RPS11, Small ribosomal subunit protein uS17, Glycine max

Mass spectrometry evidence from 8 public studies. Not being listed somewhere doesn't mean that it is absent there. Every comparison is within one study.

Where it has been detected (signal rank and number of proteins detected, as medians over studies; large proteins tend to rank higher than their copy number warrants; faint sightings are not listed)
- radicle — #160 of 3100 (1 study)
- seed — #220 of 3500 (1 study)
- tofu — #250 of 1300 (1 study)
- alternative protein food — #530 of 4300 (1 study)
- root — #970 of 5500 (1 study)
- leaf — #850 of 1900 (3 studies, 560 to 1200)